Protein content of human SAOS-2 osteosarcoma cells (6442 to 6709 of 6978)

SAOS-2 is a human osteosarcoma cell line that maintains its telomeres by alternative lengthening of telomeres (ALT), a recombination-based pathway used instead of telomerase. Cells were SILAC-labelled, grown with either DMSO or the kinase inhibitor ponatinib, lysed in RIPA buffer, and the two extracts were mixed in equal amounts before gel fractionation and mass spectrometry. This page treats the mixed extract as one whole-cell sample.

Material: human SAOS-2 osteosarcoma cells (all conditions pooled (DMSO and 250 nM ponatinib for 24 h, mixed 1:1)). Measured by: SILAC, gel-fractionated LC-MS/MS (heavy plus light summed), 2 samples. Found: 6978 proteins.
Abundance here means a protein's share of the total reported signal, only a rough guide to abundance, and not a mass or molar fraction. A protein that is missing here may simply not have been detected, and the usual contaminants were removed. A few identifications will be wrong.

- STEEP1, STING ER exit protein; 1.5 ppm
- TBL1X/TBL1Y, F-box-like/WD repeat-containing protein TBL1X; 1.5 ppm
- TXNDC16, Thioredoxin domain-containing protein 16; 1.5 ppm
- TSPYL4, Testis-specific Y-encoded-like protein 4; 1.5 ppm
- DOCK6, Dedicator of cytokinesis protein 6; 1.5 ppm
- SLC9A7, Sodium/hydrogen exchanger 7; 1.5 ppm
- SZT2, KICSTOR complex protein SZT2; 1.5 ppm
- TCAF2, TRPM8 channel-associated factor 2; 1.5 ppm
- C19orf47, Uncharacterized protein C19orf47; 1.5 ppm
- ZNF362, Zinc finger protein 362; 1.5 ppm
- SMDT1, Essential MCU regulator, mitochondrial; 1.5 ppm, seen in 1 of 2
- DYNC2I1, Cytoplasmic dynein 2 intermediate chain 1; 1.5 ppm, seen in 1 of 2
- ID1, DNA-binding protein inhibitor ID-1; 1.5 ppm
- MARCHF6, E3 ubiquitin-protein ligase MARCHF6; 1.5 ppm
- TMEM39A, Transmembrane protein 39A; 1.5 ppm
- FAM89B, Leucine repeat adapter protein 25; 1.5 ppm
- HDAC4, Histone deacetylase 4; 1.5 ppm
- B4GALT7, Beta-1,4-galactosyltransferase 7; 1.5 ppm
- PPDPF, Pancreatic progenitor cell differentiation and proliferation factor; 1.5 ppm
- ATXN1L, Ataxin-1-like; 1.5 ppm
- DCAF6, DDB1- and CUL4-associated factor 6; 1.4 ppm
- MIF4GD, MIF4G domain-containing protein; 1.4 ppm
- NECTIN2, Nectin-2; 1.4 ppm, seen in 1 of 2
- SCYL3, Protein-associating with the carboxyl-terminal domain of ezrin; 1.4 ppm
- RHOQ, Rho-related GTP-binding protein RhoQ; 1.4 ppm
- FAM193A, Protein FAM193A; 1.4 ppm
- SLC31A1, High affinity copper uptake protein 1; 1.4 ppm
- SECISBP2L, Selenocysteine insertion sequence-binding protein 2-like; 1.4 ppm, seen in 1 of 2
- TANGO2, Transport and Golgi organization protein 2 homolog; 1.4 ppm, seen in 1 of 2
- FBXO11, F-box only protein 11; 1.4 ppm
- IFT81, Intraflagellar transport protein 81 homolog; 1.4 ppm
- COCH, Cochlin; 1.4 ppm
- MOB3A, MOB kinase activator 3A; 1.4 ppm
- R3HDM4, R3H domain-containing protein 4; 1.4 ppm
- SLC26A2, Sulfate transporter; 1.4 ppm
- ITGA7, Integrin alpha-7; 1.4 ppm
- ZBTB14, Zinc finger and BTB domain-containing protein 14; 1.4 ppm
- ZNF609, Zinc finger protein 609; 1.4 ppm
- NR2C1, Nuclear receptor subfamily 2 group C member 1; 1.4 ppm
- DDX60, Probable ATP-dependent RNA helicase DDX60; 1.4 ppm
- OGFOD2, 2-oxoglutarate and iron-dependent oxygenase domain-containing protein 2; 1.4 ppm
- ZNF827, Zinc finger protein 827; 1.4 ppm
- RNF138, E3 ubiquitin-protein ligase RNF138; 1.4 ppm
- TAF1L/TAF1, Transcription initiation factor TFIID subunit 1-like; 1.4 ppm
- ST3GAL1, CMP-N-acetylneuraminate-beta-galactosamide-alpha-2,3-sialyltransferase 1; 1.4 ppm
- EPHX2, Bifunctional epoxide hydrolase 2; 1.4 ppm
- CENPX, Centromere protein X; 1.4 ppm
- FAM111B, Serine protease FAM111B; 1.4 ppm
- PHF12, PHD finger protein 12; 1.4 ppm
- CNOT6, CCR4-NOT transcription complex subunit 6; 1.4 ppm
- MRPL52, Large ribosomal subunit protein mL52; 1.4 ppm
- SYTL5, Synaptotagmin-like protein 5; 1.4 ppm
- NR1H2/NR1H3, Oxysterols receptor LXR-beta; 1.4 ppm
- E2F6, Transcription factor E2F6; 1.4 ppm
- TMEM126B, Complex I assembly factor TMEM126B, mitochondrial; 1.4 ppm
- RHOBTB3, Rho-related BTB domain-containing protein 3; 1.4 ppm
- CLASRP, CLK4-associating serine/arginine rich protein; 1.4 ppm
- FAM89A, Protein FAM89A; 1.4 ppm
- PPP1R12C, Protein phosphatase 1 regulatory subunit 12C; 1.4 ppm
- RIN3, Ras and Rab interactor 3; 1.4 ppm
- SMUG1, Single-strand selective monofunctional uracil DNA glycosylase; 1.3 ppm
- DAAM2, Disheveled-associated activator of morphogenesis 2; 1.3 ppm
- DENND6A, Protein DENND6A; 1.3 ppm
- LYST, Lysosomal-trafficking regulator; 1.3 ppm
- ADARB1, Double-stranded RNA-specific editase 1; 1.3 ppm
- PTPN3, Tyrosine-protein phosphatase non-receptor type 3; 1.3 ppm
- MTRF1L, Peptide chain release factor 1-like, mitochondrial; 1.3 ppm
- R3HCC1L, Coiled-coil domain-containing protein R3HCC1L; 1.3 ppm
- SECISBP2, Selenocysteine insertion sequence-binding protein 2; 1.3 ppm
- SCRIB, Protein scribble homolog; 1.3 ppm
- MRPL35, Large ribosomal subunit protein bL35m; 1.3 ppm, seen in 1 of 2
- TSPAN14, Tetraspanin-14; 1.3 ppm
- LAYN, Layilin; 1.3 ppm, seen in 1 of 2
- TMT1A, Thiol S-methyltransferase TMT1A; 1.3 ppm
- DROSHA, Ribonuclease 3; 1.3 ppm
- RSPRY1, RING finger and SPRY domain-containing protein 1; 1.3 ppm
- EFNB2, Ephrin-B2; 1.3 ppm, seen in 1 of 2
- MED29, Mediator of RNA polymerase II transcription subunit 29; 1.3 ppm, seen in 1 of 2
- USF1, Upstream stimulatory factor 1; 1.3 ppm, seen in 1 of 2
- MTHFR, Methylenetetrahydrofolate reductase (NADPH); 1.3 ppm, seen in 1 of 2
- CHD9, Chromodomain-helicase-DNA-binding protein 9; 1.3 ppm
- MFSD14B, Hippocampus abundant transcript-like protein 1; 1.3 ppm
- SHARPIN, Sharpin; 1.3 ppm
- STK11, Serine/threonine-protein kinase STK11; 1.3 ppm
- NFKBIA, NF-kappa-B inhibitor alpha; 1.3 ppm
- RAVER2, Ribonucleoprotein PTB-binding 2; 1.3 ppm
- SF1, Splicing factor 1; 1.3 ppm
- KCTD2, BTB/POZ domain-containing protein KCTD2; 1.3 ppm, seen in 1 of 2
- MANEAL, Glycoprotein endo-alpha-1,2-mannosidase-like protein; 1.3 ppm
- GORAB, RAB6-interacting golgin; 1.3 ppm
- UPF3A, Regulator of nonsense transcripts 3A; 1.3 ppm
- TYK2, Non-receptor tyrosine-protein kinase TYK2; 1.3 ppm
- PHRF1, PHD and RING finger domain-containing protein 1; 1.3 ppm
- KDM3A, Lysine-specific demethylase 3A; 1.3 ppm
- PBX1, Pre-B-cell leukemia transcription factor 1; 1.3 ppm
- GTF2IRD1, General transcription factor II-I repeat domain-containing protein 1; 1.3 ppm
- SDHAF3, Succinate dehydrogenase assembly factor 3, mitochondrial; 1.3 ppm
- CFAP418, Cilia- and flagella-associated protein 418; 1.3 ppm
- PLAU, Urokinase-type plasminogen activator; 1.3 ppm
- IGFBP7, Insulin-like growth factor-binding protein 7; 1.3 ppm
- PDCD6IP, Programmed cell death 6-interacting protein; 1.3 ppm
- P4HA2, Prolyl 4-hydroxylase subunit alpha-2; 1.3 ppm, seen in 1 of 2
- CPNE8/CPNE9/CPNE5, Copine-8; 1.3 ppm
- SH3PXD2A, SH3 and PX domain-containing protein 2A; 1.3 ppm
- DGKD, Diacylglycerol kinase delta; 1.3 ppm
- ZCCHC4, rRNA N(6)-adenosine-methyltransferase ZCCHC4; 1.3 ppm
- HLA-B, HLA class I histocompatibility antigen, B alpha chain; 1.3 ppm
- BRMS1L, Breast cancer metastasis-suppressor 1-like protein; 1.3 ppm
- SLC4A4, Electrogenic sodium bicarbonate cotransporter 1; 1.3 ppm
- HPDL, 4-hydroxyphenylpyruvate dioxygenase-like protein; 1.3 ppm
- FNIP1, Folliculin-interacting protein 1; 1.2 ppm
- TAFAZZIN, Tafazzin; 1.2 ppm
- CCDC82, Coiled-coil domain-containing protein 82; 1.2 ppm
- TMEM9, Proton-transporting V-type ATPase complex assembly regulator TMEM9; 1.2 ppm
- RASSF1, Ras association domain-containing protein 1; 1.2 ppm, seen in 1 of 2
- TPRN, Taperin; 1.2 ppm
- PAPOLG, Poly(A) polymerase gamma; 1.2 ppm
- CABIN1, Calcineurin-binding protein cabin-1; 1.2 ppm
- BLTP1, Bridge-like lipid transfer protein family member 1; 1.2 ppm
- TMEM168, Transmembrane protein 168; 1.2 ppm
- RBP1, Retinol-binding protein 1; 1.2 ppm
- ARL14EP, ARL14 effector protein; 1.2 ppm
- SNX19, Sorting nexin-19; 1.2 ppm
- ROGDI, Protein rogdi homolog; 1.2 ppm
- FGGY, FGGY carbohydrate kinase domain-containing protein; 1.2 ppm
- COQ5, 2-methoxy-6-polyprenyl-1,4-benzoquinol methylase, mitochondrial; 1.2 ppm
- NR2F2/NR2F1, COUP transcription factor 2; 1.2 ppm
- JADE1, Protein Jade-1; 1.2 ppm
- C9orf40, Uncharacterized protein C9orf40; 1.2 ppm
- TTC39B, Tetratricopeptide repeat protein 39B; 1.2 ppm
- ATPAF1, ATP synthase mitochondrial F1 complex assembly factor 1; 1.2 ppm
- ZNF532, Zinc finger protein 532; 1.2 ppm
- FOSL1, Fos-related antigen 1; 1.2 ppm, seen in 1 of 2
- CRBN, Protein cereblon; 1.2 ppm
- BCR, Breakpoint cluster region protein; 1.2 ppm, seen in 1 of 2
- ETS1, Protein C-ets-1; 1.2 ppm
- C2CD3, C2 domain-containing protein 3; 1.2 ppm
- PLEKHO1, Pleckstrin homology domain-containing family O member 1; 1.2 ppm
- PCGF1, Polycomb group RING finger protein 1; 1.2 ppm
- TTC38, Tetratricopeptide repeat protein 38; 1.2 ppm
- RRP15, RRP15-like protein; 1.2 ppm
- NT5C3B, 7-methylguanosine phosphate-specific 5'-nucleotidase; 1.2 ppm
- PLCD3, 1-phosphatidylinositol 4,5-bisphosphate phosphodiesterase delta-3; 1.2 ppm
- NLGN2, Neuroligin-2; 1.2 ppm
- SH3BP2, SH3 domain-binding protein 2; 1.2 ppm
- ABLIM1, Actin-binding LIM protein 1; 1.2 ppm
- LGR4, Leucine-rich repeat-containing G-protein coupled receptor 4; 1.2 ppm, seen in 1 of 2
- SMYD4, Protein-lysine N-methyltransferase SMYD4; 1.2 ppm, seen in 1 of 2
- CMTM6, CKLF-like MARVEL transmembrane domain-containing protein 6; 1.2 ppm
- PIBF1, Progesterone-induced-blocking factor 1; 1.1 ppm
- TMEM260, Protein O-mannosyl-transferase TMEM260; 1.1 ppm
- RAD18, E3 ubiquitin-protein ligase RAD18; 1.1 ppm
- FBXL20, F-box/LRR-repeat protein 20; 1.1 ppm
- CDK19, Cyclin-dependent kinase 19; 1.1 ppm
- ZNF644, Zinc finger protein 644; 1.1 ppm
- BRD7, Bromodomain-containing protein 7; 1.1 ppm
- APPBP2, Amyloid protein-binding protein 2; 1.1 ppm, seen in 1 of 2
- DFFB, DNA fragmentation factor subunit beta; 1.1 ppm
- GDPGP1, GDP-D-glucose phosphorylase 1; 1.1 ppm
- TRPT1, tRNA 2'-phosphotransferase 1; 1.1 ppm
- RNF141, RING finger protein 141; 1.1 ppm, seen in 1 of 2
- CARNMT1, Carnosine N-methyltransferase; 1.1 ppm, seen in 1 of 2
- ITPKA, Inositol-trisphosphate 3-kinase A; 1.1 ppm
- MFSD5, Molybdate-anion transporter; 1.1 ppm
- BCOR, BCL-6 corepressor; 1.1 ppm
- BICC1, Protein bicaudal C homolog 1; 1.1 ppm
- SHPRH, E3 ubiquitin-protein ligase SHPRH; 1.1 ppm
- HFE, Hereditary hemochromatosis protein; 1.1 ppm
- MBD4, Methyl-CpG-binding domain protein 4; 1.1 ppm
- HMCN1, Hemicentin-1; 1.1 ppm
- SNAPC1, snRNA-activating protein complex subunit 1; 1.1 ppm
- GNAZ, Guanine nucleotide-binding protein G(z) subunit alpha; 1.1 ppm
- NATD1, Protein NATD1; 1.1 ppm
- CABLES1, CDK5 and ABL1 enzyme substrate 1; 1.1 ppm
- CARD10, Caspase recruitment domain-containing protein 10; 1.1 ppm, seen in 1 of 2
- MACF1, Microtubule-actin cross-linking factor 1, isoforms 1/2/3/4/5; 1.1 ppm
- ZBTB20, Zinc finger and BTB domain-containing protein 20; 1.1 ppm
- TRAF7, E3 ubiquitin-protein ligase TRAF7; 1.1 ppm
- ADCY6, Adenylate cyclase type 6; 1.1 ppm
- RNF187, E3 ubiquitin-protein ligase RNF187; 1.1 ppm
- CDC26, Anaphase-promoting complex subunit CDC26; 1.1 ppm
- ZSCAN26, Zinc finger and SCAN domain-containing protein 26; 1.1 ppm
- SENP1, Sentrin-specific protease 1; 1.1 ppm, seen in 1 of 2
- MIGA2, Mitoguardin 2; 1.1 ppm
- FANCE, Fanconi anemia group E protein; 1.1 ppm
- CLASP1, CLIP-associating protein 1; 1.1 ppm
- VPS13A, Intermembrane lipid transfer protein VPS13A; 1.1 ppm
- FDX2, Ferredoxin-2, mitochondrial; 1.1 ppm
- SLC66A3, Solute carrier family 66 member 3; 1.1 ppm
- NRSN2, Neurensin-2; 1.1 ppm
- MTIF3, Translation initiation factor IF-3, mitochondrial; 1.1 ppm
- PPHLN1, Periphilin-1; 1.1 ppm, seen in 1 of 2
- LRR1, Leucine-rich repeat protein 1; 1.1 ppm
- EIF2B4, Translation initiation factor eIF2B subunit delta; 1.1 ppm
- EIF5A2, Eukaryotic translation initiation factor 5A-2; 1.1 ppm
- BARD1, BRCA1-associated RING domain protein 1; 1.1 ppm
- ZBTB7B, Zinc finger and BTB domain-containing protein 7B; 1.1 ppm
- FGFR2, Fibroblast growth factor receptor 2; 1.1 ppm
- POLR2M/MYZAP, DNA-directed RNA polymerase II subunit GRINL1A; 1.1 ppm
- SGK3, Serine/threonine-protein kinase Sgk3; 1.1 ppm
- ESRRA/ESRRB, Steroid hormone receptor ERR1; 1.1 ppm
- RIC8B, Chaperone Ric-8B; 1.1 ppm
- GPAM, Glycerol-3-phosphate acyltransferase 1, mitochondrial; 1 ppm, seen in 1 of 2
- NPRL3, GATOR1 complex protein NPRL3; 1 ppm
- RASSF3, Ras association domain-containing protein 3; 1 ppm
- UNC13B/UNC13A, Protein unc-13 homolog B; 1 ppm
- BCL7C, B-cell CLL/lymphoma 7 protein family member C; 1 ppm
- DEPDC7, DEP domain-containing protein 7; 1 ppm, seen in 1 of 2
- PTEN, Phosphatidylinositol 3,4,5-trisphosphate 3-phosphatase and dual-specificity protein phosphatase PTEN; 1 ppm
- DZIP3, E3 ubiquitin-protein ligase DZIP3; 1 ppm
- ZNF865, Zinc finger protein 865; 1 ppm
- TRAF5, TNF receptor-associated factor 5; 1 ppm, seen in 1 of 2
- EPC2, Enhancer of polycomb homolog 2; 1 ppm
- FBXL8, F-box/LRR-repeat protein 8; 1 ppm, seen in 1 of 2
- GPSM2, G-protein-signaling modulator 2; 1 ppm
- MB, Myoglobin; 1 ppm
- OGDHL, 2-oxoglutarate dehydrogenase-like, mitochondrial; 1 ppm
- DLX3, Homeobox protein DLX-3; 1 ppm, seen in 1 of 2
- SRF, Serum response factor; 1 ppm
- BTF3, Transcription factor BTF3; 1 ppm
- ABCC3, ATP-binding cassette sub-family C member 3; 1 ppm
- KCNQ5, Potassium voltage-gated channel subfamily KQT member 5; 1 ppm, seen in 1 of 2
- BTBD1, BTB/POZ domain-containing protein 1; 1 ppm
- OXR1, Oxidation resistance protein 1; 1 ppm, seen in 1 of 2
- ATF6, Cyclic AMP-dependent transcription factor ATF-6 alpha; 1 ppm
- SMPD2, Sphingomyelin phosphodiesterase 2; 1 ppm
- RNF41, E3 ubiquitin-protein ligase NRDP1; 1 ppm, seen in 1 of 2
- MAP4K2, Mitogen-activated protein kinase kinase kinase kinase 2; 0.99 ppm
- VPS41, Vacuolar protein sorting-associated protein 41 homolog; 0.99 ppm
- EGLN1, Egl nine homolog 1; 0.99 ppm
- PRICKLE2, Prickle-like protein 2; 0.99 ppm
- LRRN1, Leucine-rich repeat neuronal protein 1; 0.99 ppm
- LRIG2, Leucine-rich repeats and immunoglobulin-like domains protein 2; 0.98 ppm
- CASZ1, Zinc finger protein castor homolog 1; 0.98 ppm
- KLHL13, Kelch-like protein 13; 0.98 ppm
- DHX34, Probable ATP-dependent RNA helicase DHX34; 0.98 ppm
- CCNT2, Cyclin-T2; 0.97 ppm
- SLC39A9, Zinc transporter ZIP9; 0.97 ppm
- ATP5PF, ATP synthase peripheral stalk subunit F6, mitochondrial; 0.97 ppm
- ZMAT5, Zinc finger matrin-type protein 5; 0.97 ppm
- PAIP2, Polyadenylate-binding protein-interacting protein 2; 0.97 ppm, seen in 1 of 2
- PIAS4, E3 SUMO-protein ligase PIAS4; 0.97 ppm, seen in 1 of 2
- SLC25A51/SLC25A52, Mitochondrial nicotinamide adenine dinucleotide transporter SLC25A51; 0.97 ppm, seen in 1 of 2
- VANGL2, Vang-like protein 2; 0.97 ppm
- CEP250, Centrosome-associated protein CEP250; 0.96 ppm
- ZNF621, Zinc finger protein 621; 0.96 ppm
- CTAG2, Cancer/testis antigen 2; 0.96 ppm
- FASTKD1, FAST kinase domain-containing protein 1, mitochondrial; 0.96 ppm
- EXTL3, Exostosin-like 3; 0.96 ppm
- DNLZ, DNL-type zinc finger protein; 0.96 ppm, seen in 1 of 2
- KAT2A, Histone acetyltransferase KAT2A; 0.95 ppm
- DENND1A, DENN domain-containing protein 1A; 0.95 ppm, seen in 1 of 2
- MLF1, Myeloid leukemia factor 1; 0.95 ppm, seen in 1 of 2
- SP7, Transcription factor Sp7; 0.95 ppm, seen in 1 of 2
- FZD6, Frizzled-6; 0.95 ppm
- ZNF503, Zinc finger protein 503; 0.95 ppm
- SUCO, SUN domain-containing ossification factor; 0.94 ppm
- IFFO1, Non-homologous end joining factor IFFO1; 0.94 ppm
- NOCT, Nocturnin; 0.94 ppm, seen in 1 of 2
- TMEM161B, Transmembrane protein 161B; 0.94 ppm
- NDUFAF6, NADH dehydrogenase (ubiquinone) complex I, assembly factor 6; 0.94 ppm
- NPHP3, Nephrocystin-3; 0.93 ppm
- YY1AP1, YY1-associated protein 1; 0.92 ppm, seen in 1 of 2
- PPIP5K1, Inositol hexakisphosphate and diphosphoinositol-pentakisphosphate kinase 1; 0.92 ppm
- FBXW2, F-box/WD repeat-containing protein 2; 0.92 ppm
- C1orf122, Uncharacterized protein C1orf122; 0.92 ppm
- SNX13, Sorting nexin-13; 0.91 ppm
- LPAR1, Lysophosphatidic acid receptor 1; 0.91 ppm